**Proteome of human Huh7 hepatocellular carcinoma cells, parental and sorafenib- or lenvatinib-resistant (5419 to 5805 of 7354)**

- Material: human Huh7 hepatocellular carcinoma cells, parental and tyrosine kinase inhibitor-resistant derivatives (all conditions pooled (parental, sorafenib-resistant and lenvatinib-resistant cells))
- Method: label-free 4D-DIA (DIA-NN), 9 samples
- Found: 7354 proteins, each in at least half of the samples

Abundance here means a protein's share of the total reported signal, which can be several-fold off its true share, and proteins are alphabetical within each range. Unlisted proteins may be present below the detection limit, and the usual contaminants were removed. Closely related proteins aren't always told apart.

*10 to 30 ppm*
AAR2 (Protein AAR2 homolog); ABCC6 (ATP-binding cassette sub-family C member 6); ABCD4 (Lysosomal cobalamin transporter ABCD4); ABHD4 ((Lyso)-N-acylphosphatidylethanolamine lipase); ACE2 (Angiotensin-converting enzyme 2); ADK (Adenosine kinase); ADPRS (ADP-ribosylhydrolase ARH3); ALG14 (UDP-N-acetylglucosamine transferase subunit ALG14); AMOTL2 (Angiomotin-like protein 2).
ANAPC5 (Anaphase-promoting complex subunit 5); ANKH (Mineralization regulator ANKH); ANKRD11 (Ankyrin repeat domain-containing protein 11); ANKRD28 (Serine/threonine-protein phosphatase 6 regulatory ankyrin repeat subunit A); APOBEC3B (DNA dC->dU-editing enzyme APOBEC-3B); ARAF (Serine/threonine-protein kinase A-Raf); ARMH3 (Armadillo-like helical domain-containing protein 3); ARRB2 (Beta-arrestin-2); ARSD (Arylsulfatase D).
ARVCF (Splicing regulator ARVCF); AS3MT (Arsenite methyltransferase); ATE1 (Arginyl-tRNA--protein transferase 1); ATF6B (Cyclic AMP-dependent transcription factor ATF-6 beta); ATP2B2 (Plasma membrane calcium-transporting ATPase 2); ATP8B2 (Phospholipid-transporting ATPase ID); ATP9B (Probable phospholipid-transporting ATPase IIB); BACE1 (Beta-secretase 1); BACH1 (Transcription regulator protein BACH1).
BARD1 (BRCA1-associated RING domain protein 1); BCL3 (B-cell lymphoma 3 protein); BECN1 (Beclin-1); BIRC6 (Dual E2 ubiquitin-conjugating enzyme/E3 ubiquitin-protein ligase BIRC6); BMP2K (BMP-2-inducible protein kinase); BRCA2 (Breast cancer type 2 susceptibility protein); BRD9 (Bromodomain-containing protein 9); BRMS1L (Breast cancer metastasis-suppressor 1-like protein); C12orf57 (Protein C10).
C17orf75 (Protein Njmu-R1); C1QC (Complement C1q subcomponent subunit C); C1S (Complement C1s subcomponent); C2CD2L (Phospholipid transfer protein C2CD2L); C4BPB (C4b-binding protein beta chain); CADM4 (Cell adhesion molecule 4); CAPN2 (Calpain-2 catalytic subunit); CASC3 (Protein CASC3); CASP3 (Caspase-3).
CBS (Cystathionine beta-synthase); CCDC141 (Coiled-coil domain-containing protein 141); CCDC71L (Coiled-coil domain-containing protein 71L); CCDC88A (Girdin); CCDC93 (Coiled-coil domain-containing protein 93); CCNT1 (Cyclin-T1); CDC42EP4 (Cdc42 effector protein 4); CDCA5 (Sororin); CDPF1 (Cysteine-rich DPF motif domain-containing protein 1).
CDR2 (Cerebellar degeneration-related protein 2); CDT1 (DNA replication factor Cdt1); CECR2 (Chromatin remodeling regulator CECR2); CEP192 (Centrosomal protein of 192 kDa); CHD6 (Chromodomain-helicase-DNA-binding protein 6); CHST14 (Carbohydrate sulfotransferase 14); CHST3 (Carbohydrate sulfotransferase 3); CIAO2A (Cytosolic iron-sulfur assembly component 2A); CIC (Protein capicua homolog).
CLCN2 (Chloride channel protein 2); CLDN6 (Claudin-6); CLK1 (Dual specificity protein kinase CLK1); CNNM2 (Metal transporter CNNM2); CNOT11 (CCR4-NOT transcription complex subunit 11); CNST (Consortin); COL1A2 (Collagen alpha-2(I) chain); COL4A6 (Collagen alpha-6(IV) chain); COMMD2 (COMM domain-containing protein 2).
COMMD4 (COMM domain-containing protein 4); CRYZL1 (Quinone oxidoreductase-like protein 1); CSNK1E (Casein kinase I isoform epsilon); CSPP1 (Centrosome and spindle pole-associated protein 1); CTDP1 (RNA polymerase II subunit A C-terminal domain phosphatase); CTSV (Cathepsin L2); CTTNBP2NL (CTTNBP2 N-terminal-like protein); CTU1 (Cytoplasmic tRNA 2-thiolation protein 1); CTU2 (Cytoplasmic tRNA 2-thiolation protein 2).
CXXC5 (CXXC-type zinc finger protein 5); CYP4F12 (Cytochrome P450 4F12); DAXX (Death domain-associated protein 6); DCPS (m7GpppX diphosphatase); DLG5 (Disks large homolog 5); DNAJC17 (DnaJ homolog subfamily C member 17); DNAJC5 (DnaJ homolog subfamily C member 5); DNMT3B (DNA (cytosine-5)-methyltransferase 3B); DNTTIP1 (Deoxynucleotidyltransferase terminal-interacting protein 1).
DOCK11 (Dedicator of cytokinesis protein 11); DOCK4 (Dedicator of cytokinesis protein 4); DOLK (Dolichol kinase); DONSON (Protein downstream neighbor of Son); DOT1L (Histone-lysine N-methyltransferase, H3 lysine-79 specific); DPH5 (Diphthine methyl ester synthase); DROSHA (Ribonuclease 3); DTNBP1 (Dysbindin); DVL2 (Segment polarity protein dishevelled homolog DVL-2).
EDIL3 (EGF-like repeat and discoidin I-like domain-containing protein 3); EFL1 (Elongation factor-like GTPase 1); EFNA1 (Ephrin-A1); EIF4G3 (Eukaryotic translation initiation factor 4 gamma 3); ELF3 (ETS-related transcription factor Elf-3); ELMO2 (Engulfment and cell motility protein 2); ELOVL6 (Very long chain fatty acid elongase 6); EMC9 (ER membrane protein complex subunit 9); EMSY (BRCA2-interacting transcriptional repressor EMSY).
ENTPD7 (Ectonucleoside triphosphate diphosphohydrolase 7); EP300 (Histone acetyltransferase p300); ERBB2 (Receptor tyrosine-protein kinase erbB-2); ERCC6L (DNA excision repair protein ERCC-6-like); ESRP1 (Epithelial splicing regulatory protein 1); ESRRA (Steroid hormone receptor ERR1); EVA1A (Protein eva-1 homolog A); EXOC2 (Exocyst complex component 2); EXOC3 (Exocyst complex component 3).
EXT2 (Exostosin-2); EYA3 (Protein phosphatase EYA3); F3 (Tissue factor); FAF1 (FAS-associated factor 1); FAM120B (Constitutive coactivator of peroxisome proliferator-activated receptor gamma); FAM241B (Protein FAM241B); FAM76A (Protein FAM76A); FAT1 (Protocadherin Fat 1); FBXL18 (F-box/LRR-repeat protein 18).
FBXO38 (F-box only protein 38); FCHO2 (F-BAR domain only protein 2); FN3K (Fructosamine-3-kinase); FNBP1 (Formin-binding protein 1); FNBP1L (Formin-binding protein 1-like); FNTA (Protein farnesyltransferase/geranylgeranyltransferase type-1 subunit alpha); FRMD3 (FERM domain-containing protein 3); FRMD8 (FERM domain-containing protein 8); FTSJ1 (tRNA (cytidine(32)/guanosine(34)-2'-O)-methyltransferase).
GALK2 (N-acetylgalactosamine kinase); GAS2L3 (GAS2-like protein 3); GDI1 (Rab GDP dissociation inhibitor alpha); GGPS1 (Geranylgeranyl pyrophosphate synthase); GIPC1 (PDZ domain-containing protein GIPC1); GLYCTK (Glycerate kinase); GNA12 (Guanine nucleotide-binding protein subunit alpha-12); GRB10 (Growth factor receptor-bound protein 10); GSK3A (Glycogen synthase kinase-3 alpha).
GYG2 (Glycogenin-2); GZF1 (GDNF-inducible zinc finger protein 1); HAUS3 (HAUS augmin-like complex subunit 3); HAUS8 (HAUS augmin-like complex subunit 8); HECTD3 (E3 ubiquitin-protein ligase HECTD3); HELZ2 (3'-5' exoribonuclease HELZ2); HEXIM1 (Protein HEXIM1); HOOK1 (Protein Hook homolog 1); HPF1 (Histone PARylation factor 1).
HUS1 (Checkpoint protein HUS1); HYCC1 (Hyccin); IMMP1L (Mitochondrial inner membrane protease subunit 1); IRAG2 (Inositol 1,4,5-triphosphate receptor associated 2); IRF1 (Interferon regulatory factor 1); IRS2 (Insulin receptor substrate 2); JOSD1 (Josephin-1); KAT6A (Histone acetyltransferase KAT6A); KDELR1 (ER lumen protein-retaining receptor 1).
KDM3A (Lysine-specific demethylase 3A); KDM5C (Lysine-specific demethylase 5C); KIF16B (Kinesin-like protein KIF16B); KIN (DNA/RNA-binding protein KIN17); KLF4 (Krueppel-like factor 4); KLHDC4 (Kelch domain-containing protein 4); L1CAM (Neural cell adhesion molecule L1); L3HYPDH (Trans-3-hydroxy-L-proline dehydratase); LANCL1 (Glutathione S-transferase LANCL1).
LANCL2 (LanC-like protein 2); LDHB (L-lactate dehydrogenase B chain); LENG1 (Leukocyte receptor cluster member 1); LHFPL2 (LHFPL tetraspan subfamily member 2 protein); LIFR (Leukemia inhibitory factor receptor); LIPC (Hepatic triacylglycerol lipase); LRIF1 (Ligand-dependent nuclear receptor-interacting factor 1); LRP5 (Low-density lipoprotein receptor-related protein 5); LSM1 (U6 snRNA-associated Sm-like protein LSm1).
LSM14B (Protein LSM14 homolog B); LZIC (Protein LZIC); LZTS3 (Leucine zipper putative tumor suppressor 3); MAEA (E3 ubiquitin-protein transferase MAEA); MALT1 (Mucosa-associated lymphoid tissue lymphoma translocation protein 1); MAN2A2 (Alpha-mannosidase 2x); MAN2B2 (Epididymis-specific alpha-mannosidase); MAP2K1 (Dual specificity mitogen-activated protein kinase kinase 1); MARK3 (MAP/microtubule affinity-regulating kinase 3).
MCUR1 (Mitochondrial calcium uniporter regulator 1); MEAK7 (MTOR-associated protein MEAK7); MITD1 (MIT domain-containing protein 1); MPDZ (Multiple PDZ domain protein); MPPE1 (Metallophosphoesterase 1); MRPL52 (Large ribosomal subunit protein mL52); MTERF1 (Transcription termination factor 1, mitochondrial); MTMR3 (Phosphatidylinositol-3,5-bisphosphate 3-phosphatase MTMR3); NAE1 (NEDD8-activating enzyme E1 regulatory subunit).
NAF1 (H/ACA ribonucleoprotein complex non-core subunit NAF1); NBEAL1 (Neurobeachin-like protein 1); NCAPG2 (Condensin-2 complex subunit G2); NCOA2 (Nuclear receptor coactivator 2); NECTIN1 (Nectin-1); NLRX1 (NLR family member X1); NME7 (Nucleoside diphosphate kinase homolog 7); NOS1AP (Carboxyl-terminal PDZ ligand of neuronal nitric oxide synthase protein); NRDE2 (Nuclear exosome regulator NRDE2).
NSL1 (Kinetochore-associated protein NSL1 homolog); NUDT1 (Oxidized purine nucleoside triphosphate hydrolase); OGA (Protein O-GlcNAcase); OIP5 (Protein Mis18-beta); ORC1 (Origin recognition complex subunit 1); OTUD6B (Deubiquitinase OTUD6B); PACC1 (Proton-activated chloride channel); PAM (Peptidyl-glycine alpha-amidating monooxygenase); PANK2 (Pantothenate kinase 2, mitochondrial).
PANX1 (Pannexin-1); PARG (Poly(ADP-ribose) glycohydrolase); PBX2 (Pre-B-cell leukemia transcription factor 2); PDCD4 (Programmed cell death protein 4); PDRG1 (p53 and DNA damage-regulated protein 1); PHACTR4 (Phosphatase and actin regulator 4); PHC3 (Polyhomeotic-like protein 3); PHF20 (PHD finger protein 20); PHF21A (PHD finger protein 21A).
PHLDA1 (Pleckstrin homology-like domain family A member 1); PHLDA2 (Pleckstrin homology-like domain family A member 2); PITPNM1 (Membrane-associated phosphatidylinositol transfer protein 1); PLCB1 (1-phosphatidylinositol 4,5-bisphosphate phosphodiesterase beta-1); PLCD3 (1-phosphatidylinositol 4,5-bisphosphate phosphodiesterase delta-3); PLD2 (Phospholipase D2); PMS1 (PMS1 protein homolog 1); POLD2 (DNA polymerase delta subunit 2); POLD3 (DNA polymerase delta subunit 3).
POLR3C (DNA-directed RNA polymerase III subunit RPC3); POP7 (Ribonuclease P protein subunit p20); PPCS (Phosphopantothenate--cysteine ligase); PPFIBP2 (Liprin-beta-2); PPP1R12C (Protein phosphatase 1 regulatory subunit 12C); PRIM1 (DNA primase small subunit); PRKACB (cAMP-dependent protein kinase catalytic subunit beta); PRKAR1B (cAMP-dependent protein kinase type I-beta regulatory subunit); PRPSAP1 (Phosphoribosyl pyrophosphate synthase-associated protein 1).
PRRC2B (Protein PRRC2B); PTER (N-acetyltaurine hydrolase); PTPN3 (Tyrosine-protein phosphatase non-receptor type 3); PWWP2A (PWWP domain-containing protein 2A); PXN (Paxillin); R3HDM4 (R3H domain-containing protein 4); RAB22A (Ras-related protein Rab-22A); RAB2B (Ras-related protein Rab-2B); RAB3A (Ras-related protein Rab-3A).
RABGAP1 (Rab GTPase-activating protein 1); RAD51AP1 (RAD51-associated protein 1); RALGAPA2 (Ral GTPase-activating protein subunit alpha-2); RALGAPB (Ral GTPase-activating protein subunit beta); RAP2A (Ras-related protein Rap-2a); RAPH1 (Ras-associated and pleckstrin homology domains-containing protein 1); RASEF (Ras and EF-hand domain-containing protein); RBCK1 (RanBP-type and C3HC4-type zinc finger-containing protein 1); RBM23 (Probable RNA-binding protein 23).
RBM33 (RNA-binding protein 33); RECK (Reversion-inducing cysteine-rich protein with Kazal motifs); RELA (Transcription factor p65); RIPK1 (Receptor-interacting serine/threonine-protein kinase 1); RMC1 (Regulator of MON1-CCZ1 complex); RNF11 (RING finger protein 11); RNPEP (Aminopeptidase B); RSBN1L (Lysine-specific demethylase RSBN1L); SAAL1 (Protein SAAL1).
SAMD4B (Protein Smaug homolog 2); SCOC (Short coiled-coil protein); SDHAF3 (Succinate dehydrogenase assembly factor 3, mitochondrial); SEMA4G (Semaphorin-4G); SEPSECS (O-phosphoseryl-tRNA(Sec) selenium transferase); SERPINE2 (Glia-derived nexin); SETDB1 (Histone-lysine N-methyltransferase SETDB1); SEZ6L2 (Seizure 6-like protein 2); SHROOM2 (Protein Shroom2).
SIDT2 (SID1 transmembrane family member 2); SIN3B (Paired amphipathic helix protein Sin3b); SIPA1L1 (Signal-induced proliferation-associated 1-like protein 1); SKIC2 (Superkiller complex protein 2); SLC25A17 (Peroxisomal membrane protein PMP34); SLC25A25 (Mitochondrial adenyl nucleotide antiporter SLC25A25); SLC35C1 (GDP-fucose transporter 1); SLC5A3 (Sodium/myo-inositol cotransporter); SLC9B2 (Sodium/hydrogen exchanger 9B2).
SLCO2B1 (Solute carrier organic anion transporter family member 2B1); SMAD2 (Mothers against decapentaplegic homolog 2); SMAD4 (Mothers against decapentaplegic homolog 4); SMPD1 (Sphingomyelin phosphodiesterase); SMYD5 (Protein-lysine N-trimethyltransferase SMYD5); SNX13 (Sorting nexin-13); SNX30 (Sorting nexin-30); SNX33 (Sorting nexin-33); SOX6 (Transcription factor SOX-6).
SPC24 (Kinetochore protein Spc24); SPC25 (Kinetochore protein Spc25); SPTLC2 (Serine palmitoyltransferase 2); SREK1IP1 (Protein SREK1IP1); SRSF8 (Serine/arginine-rich splicing factor 8); SSBP2 (Single-stranded DNA-binding protein 2); STARD3 (StAR-related lipid transfer protein 3); STAU2 (Double-stranded RNA-binding protein Staufen homolog 2); STC2 (Stanniocalcin-2).
STK10 (Serine/threonine-protein kinase 10); STK35 (Serine/threonine-protein kinase 35); STK4 (Serine/threonine-protein kinase 4); STRN (Striatin); SULT2A1 (Sulfotransferase 2A1); SUPT7L (STAGA complex 65 subunit gamma); SUV39H2 (Histone-lysine N-methyltransferase SUV39H2); TADA1 (Transcriptional adapter 1); TAF3 (Transcription initiation factor TFIID subunit 3).
TAF6L (TAF6-like RNA polymerase II p300/CBP-associated factor-associated factor 65 kDa subunit 6L); TAF7 (Transcription initiation factor TFIID subunit 7); TBCE (Tubulin-specific chaperone E); TCAIM (T-cell activation inhibitor, mitochondrial); TDRD7 (Tudor domain-containing protein 7); TEAD3 (Transcriptional enhancer factor TEF-5); TFAP4 (Transcription factor AP-4); TFE3 (Transcription factor E3); TGFB1 (Transforming growth factor beta-1 proprotein).
TIGD2 (Tigger transposable element-derived protein 2); TKFC (Triokinase/FMN cyclase); TLN2 (Talin-2); TMBIM6 (Bax inhibitor 1); TMEM147 (BOS complex subunit TMEM147); TMEM260 (Protein O-mannosyl-transferase TMEM260); TMEM45A (Transmembrane protein 45A); TMEM62 (Transmembrane protein 62); TNFAIP3 (Tumor necrosis factor alpha-induced protein 3).
TNIK (TRAF2 and NCK-interacting protein kinase); TNRC6A (Trinucleotide repeat-containing gene 6A protein); TOP3B (DNA topoisomerase 3-beta-1); TOR3A (Torsin-3A); TRAM2 (Translocating chain-associated membrane protein 2); TRAPPC10 (Trafficking protein particle complex subunit 10); TRAPPC9 (Trafficking protein particle complex subunit 9); TRIM11 (E3 ubiquitin-protein ligase TRIM11); TRIT1 (tRNA dimethylallyltransferase).
TROAP (Tastin); TSC22D2 (TSC22 domain family protein 2); TSPAN9 (Tetraspanin-9); TSSC4 (U5 small nuclear ribonucleoprotein TSSC4); TTC7A (Tetratricopeptide repeat protein 7A); TTF2 (Transcription termination factor 2); TUBA3C/TUBA3D/TUBA3E (Tubulin alpha-3C chain); TYRO3 (Tyrosine-protein kinase receptor TYRO3); UBA3 (NEDD8-activating enzyme E1 catalytic subunit).
UBE2G1 (Ubiquitin-conjugating enzyme E2 G1); UBE2O ((E3-independent) E2 ubiquitin-conjugating enzyme); UBN1 (Ubinuclein-1); UBQLN2 (Ubiquilin-2); UBR2 (E3 ubiquitin-protein ligase UBR2); UNC119 (Protein unc-119 homolog A); USH1C (Harmonin); USP12 (Ubiquitin carboxyl-terminal hydrolase 12); USP32 (Ubiquitin carboxyl-terminal hydrolase 32).
USP34 (Ubiquitin carboxyl-terminal hydrolase 34); USP42 (Ubiquitin carboxyl-terminal hydrolase 42); USP54 (Ubiquitin carboxyl-terminal hydrolase 54); VPS33B (Vacuolar protein sorting-associated protein 33B); VPS54 (Vacuolar protein sorting-associated protein 54); VTI1A (Vesicle transport through interaction with t-SNAREs homolog 1A); WASHC2A (WASH complex subunit 2A); WASHC4 (WASH complex subunit 4); WDR44 (WD repeat-containing protein 44).
WDR76 (WD repeat-containing protein 76); WDR83 (WD repeat domain-containing protein 83); WWC1 (Protein KIBRA); XYLT2 (Xylosyltransferase 2); ZBED4 (Zinc finger BED domain-containing protein 4); ZBTB33 (Transcriptional regulator Kaiso); ZBTB43 (Zinc finger and BTB domain-containing protein 43); ZCCHC7 (Zinc finger CCHC domain-containing protein 7); ZDHHC17 (Palmitoyltransferase ZDHHC17).
ZDHHC6 (Palmitoyltransferase ZDHHC6); ZFYVE21 (Zinc finger FYVE domain-containing protein 21); ZNF131 (Zinc finger protein 131); ZNF143 (Zinc finger protein 143); ZNF592 (Zinc finger protein 592); ZNF670 (Zinc finger protein 670); ZNF830 (Zinc finger protein 830); ZNF888 (Zinc finger protein 888); ZNRF2 (E3 ubiquitin-protein ligase ZNRF2).